DHTKD1 (2-oxoadipate dehydrogenase complex component E1), Bos taurus

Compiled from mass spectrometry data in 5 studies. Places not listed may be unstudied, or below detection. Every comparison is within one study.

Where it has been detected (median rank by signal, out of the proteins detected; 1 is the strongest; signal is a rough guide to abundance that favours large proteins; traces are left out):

- kidney: no. 400 of 5200 (1 study)
- sperm: no. 780 of 2500 (1 study)
- granulosa cells: no. 2600 of 4100 (1 study)

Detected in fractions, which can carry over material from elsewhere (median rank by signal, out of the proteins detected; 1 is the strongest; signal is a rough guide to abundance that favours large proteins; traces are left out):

- heart, mitochondria: no. 870 of 3500 (1 study)

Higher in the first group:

- conventional differentiation medium vs undifferentiated myoblasts in myoblast medium, in primary bovine myoblast lines derived from skeletal muscle and expanded in culture: 3.1× (n=2)